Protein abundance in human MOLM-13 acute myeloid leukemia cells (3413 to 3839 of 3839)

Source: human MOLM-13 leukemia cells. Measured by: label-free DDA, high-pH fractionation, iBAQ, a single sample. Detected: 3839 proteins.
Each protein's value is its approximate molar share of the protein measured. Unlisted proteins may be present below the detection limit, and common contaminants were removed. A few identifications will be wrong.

Gene name,Amount (ppm)
TRPC4AP,1.5
TXNIP,1.5
AAGAB,1.5
CRACD,1.5
BRK1,1.5
NKAP,1.5
RBBP6,1.5
CECR2,1.5
ZNF8,1.5
GNL1,1.5
UBR3,1.5
PAK1,1.5
FAM98C,1.5
PTPN12,1.5
AFF4,1.5
PLEKHG4,1.5
CPEB4,1.5
CDKN2AIP,1.5
KDM4A,1.4
RBM45,1.4
DIAPH3,1.4
HERC1,1.4
ZNF587/ZNF587B/ZNF417/…,1.4
GRK6,1.4
TOMM40L,1.4
SHPK,1.4
HSPA2,1.4
MYO1D,1.4
DHX57,1.4
ETV3,1.4
TRMT61A,1.4
EZH2,1.4
FUT4,1.4
DDHD1,1.4
USP32,1.4
PRPSAP2,1.4
DSTYK,1.4
ARMC5,1.4
MKLN1,1.4
INO80D,1.4
APP,1.4
ANAPC4,1.4
ELF1,1.4
ITGAM,1.4
NCOR2,1.4
INPP4B,1.4
SETDB1,1.4
PLCD1,1.4
EIF2AK4,1.3
MED12,1.3
CCDC174,1.3
MYCBP2,1.3
RAD51,1.3
RNASEL,1.3
SUN1,1.3
SACS,1.3
MRPL50,1.3
ITGAV,1.3
PJA2,1.3
EDRF1,1.3
CUX1,1.3
TNRC6A,1.3
ZC3H4,1.3
GTF2F2,1.3
MGA,1.3
NUDCD3,1.3
USP42,1.3
PPIP5K2,1.3
TWF1,1.3
DUSP11,1.3
OAS3,1.3
IPO13,1.3
MRTFB,1.3
NR2C2,1.3
TXLNG,1.3
PPP1R12A,1.2
PAK1IP1,1.2
ZBTB21,1.2
XRN1,1.2
UGT8,1.2
CCNA2,1.2
GPCPD1,1.2
PLCG2,1.2
NKTR,1.2
RAD54L2,1.2
DAXX,1.2
VPS11,1.2
ZNF420,1.2
SPECC1,1.2
ZNF644,1.2
DHODH,1.2
SOS1,1.2
IQSEC1,1.2
SCFD2,1.2
SCAI,1.2
VEZT,1.2
MTBP,1.2
TERF2IP,1.2
TANGO6,1.2
SNX4,1.2
ANKRD27,1.2
CMAS,1.2
ZNF7,1.2
INTS8,1.2
ZFP36L2,1.2
DIS3L,1.1
KIF21B,1.1
TAF1/TAF1L,1.1
SYNRG,1.1
MAP4K5,1.1
CDIN1,1.1
HELB,1.1
PPP6R1,1.1
ZC3H7A,1.1
SMARCD1,1.1
USP38,1.1
SAMD1,1.1
PLCL2,1.1
IBTK,1.1
NCOA7,1.1
MTA3,1.1
FASTKD5,1.1
AGTPBP1,1.1
BAZ1A,1.1
SIK3,1.1
THADA,1.1
POC1A,1.1
TCP11L1,1
WIPF1,1
CHD1,1
TADA3,1
HERC2,1
CENPQ,1
TUBGCP6,1
JUP,1
UBXN6,1
NBEAL2,0.99
LPIN1,0.99
JMJD4,0.98
UNK,0.98
TTC1,0.98
ZNF581,0.97
TLK2,0.97
WDR24,0.97
ARHGAP11A/ARHGAP11B,0.97
NF1,0.97
SYMPK,0.97
LTV1,0.97
NOM1,0.96
LIMD1,0.96
WDR59,0.96
KAT6A,0.96
GSE1,0.96
PHF3,0.95
LRIF1,0.95
PIGA,0.93
EDEM2,0.93
RBM28,0.93
YEATS2,0.92
ZNF217,0.92
ZNF277,0.91
PIAS2,0.91
PIBF1,0.91
PALD1,0.9
LEMD3,0.9
BCCIP,0.9
ERAP2,0.89
SELENOO,0.89
TRIP11,0.88
AGO1/AGO4,0.88
PMS1,0.88
MPRIP,0.87
ECT2,0.87
ANKRD50,0.87
L3MBTL2,0.87
CDC7,0.87
GOLGB1,0.86
PIK3C2A,0.86
UBE2N,0.86
NSD2,0.86
AMPD3/AMPD1,0.86
SHPRH,0.86
CABIN1,0.86
CTNNA1,0.85
EHBP1,0.85
COG8,0.84
FAM83D,0.84
OBSL1,0.84
WDR11,0.83
KIF14,0.83
ROCK2,0.83
MICALL2,0.83
CNP,0.83
NDRG3,0.82
DHX34,0.82
POLR3A,0.82
TRPS1,0.82
PDE4DIP,0.82
ATG2B,0.82
PRMT9,0.82
MON2,0.82
ARHGEF7,0.81
LRSAM1,0.81
BLTP2,0.81
ATM,0.8
NIBAN2,0.8
TRMT5,0.8
CLASP1,0.8
KIAA0415,0.8
COG6,0.79
ZMYM1,0.79
BIRC6,0.79
ZZEF1,0.79
MTNAP1,0.79
ADNP,0.78
CCDC93,0.78
PCNT,0.78
RPUSD1,0.78
PPP6R2,0.78
ANKZF1,0.77
RUBCN,0.77
RPS7,0.77
ITPR3,0.77
MASTL,0.77
RTTN,0.77
ATP11B,0.76
CENPE,0.76
MAST4,0.75
BUB1B,0.75
UBN1,0.75
CAPN7,0.75
TYK2,0.75
ZNF202,0.75
C2CD2L,0.74
TMEM131L,0.74
UBN2,0.74
ATAD2B,0.73
GCC2,0.72
GMDS,0.71
TOP3B,0.71
DMTN,0.71
MAP2K2,0.71
KNOP1,0.71
ITGA6,0.71
ERCC5,0.71
ARID1B,0.7
ACBD6,0.7
FAM114A2,0.69
ZNF316,0.69
SPECC1L,0.68
MYO1F,0.67
EFCAB14,0.67
TMF1,0.67
FYCO1,0.67
ADD2,0.66
PPP4R3B,0.65
PEX6,0.65
QSER1,0.65
BRIP1,0.64
PYGL,0.64
PTAR1,0.64
IFT81,0.64
CSTF3,0.63
SETD1A,0.62
PIGG,0.62
SCYL2,0.62
TRMT12,0.62
UBXN7,0.62
ILK,0.61
HELZ,0.61
KBTBD8,0.61
FANCD2,0.6
SREBF1,0.59
DMXL1,0.58
DROSHA,0.58
FIGNL1,0.58
STXBP5,0.58
XRCC3,0.58
CEP72,0.57
ESS2,0.57
TRPV2,0.57
SREBF2,0.57
TBC1D23,0.57
TRIM24,0.57
FAAP100,0.56
NIBAN1,0.56
VPS8,0.56
GLG1,0.56
DMXL2,0.55
CHD7,0.54
MAML1,0.54
PPP4R1,0.54
PLEKHM2,0.53
AMBRA1,0.53
SMG5,0.53
SRCAP,0.53
KNL1,0.52
ATP11A,0.52
TTC14,0.52
KHNYN,0.51
DNA2,0.51
MORC2,0.51
SMG1,0.51
AHDC1,0.5
EHMT1,0.5
SET/SETSIP,0.49
RIPK1,0.49
SVIL,0.49
USP34,0.49
TMEM131,0.48
RTF1,0.48
BUB1,0.47
SETX,0.47
VPS18,0.47
MED1,0.46
MYO1B,0.45
PIK3AP1,0.45
GDAP2,0.45
BAZ2A,0.45
LATS1,0.45
ANKS1A,0.45
MRPS5,0.44
PRDM2,0.44
MBD2,0.44
MLXIP,0.42
TTF2,0.42
SHTN1,0.41
LRRC8C,0.41
ARHGAP35,0.41
ZNF142,0.41
NUCB1,0.4
POLR2A,0.4
SYNE3,0.4
ITPKC,0.4
RTEL1,0.39
TBC1D22A,0.39
BRD3,0.39
ITSN2,0.38
RAI14,0.38
ULK1,0.37
CEP250,0.37
RNF123,0.37
PCF11,0.37
ITGAX,0.36
INO80,0.36
GPATCH1,0.36
SBF2,0.35
PPP2R2D,0.35
RAB1B/RAB1C,0.35
GON4L,0.35
HEATR6,0.34
TSC2,0.34
MAP3K1,0.34
SPEN,0.33
KIZ,0.33
SMARCAD1,0.33
FNBP1,0.33
PLXNA1,0.32
MRC2,0.31
CAPN15,0.31
MYO19,0.31
PCCA,0.3
TUT7,0.3
MFN1,0.3
FBXL18,0.3
VPS13A,0.3
CASK,0.29
RHBDF2,0.29
PTPRF,0.29
ADAM17,0.29
KMT2C,0.29
GLMN,0.29
SLITRK5,0.29
MTMR12,0.28
MACO1,0.28
CASP10,0.28
CCDC88B,0.28
KMT2A,0.28
FAM193A,0.28
PKP4,0.28
NLRP2,0.27
PHLPP1,0.27
NFX1,0.27
RECQL5,0.27
USP33,0.27
YLPM1,0.26
ZSCAN12,0.25
PIK3CA,0.25
PARP14,0.25
PLD1,0.25
ZEB2,0.25
PSME4,0.24
AKAP13,0.24
ATP11C,0.24
MPHOSPH8,0.23
MED26,0.23
IQGAP3,0.22
TICRR,0.22
TANC1,0.22
FBN2,0.22
NFATC2,0.21
JMJD1C,0.21
EIF4ENIF1,0.21
SYTL4,0.19
BCOR,0.19
PHKA2,0.19
NOL8,0.18
ZNF318,0.18
NIN,0.16
RASA3,0.16
EPC1/ASXL2,0.15
TNRC18,0.15
OBSCN,0.14
KMT2D,0.14
MADD,0.14
KDM5A,0.13
ASPM,0.13
TCF20,0.12
KMT2B,0.11
EEPD1,0.11
JAK2,0.097
MEGF8,0.083
ZNF592,0.081
ZNFX1,0.078
KIF13A,0.068
SYNE1,0.053
NCOR1,0.052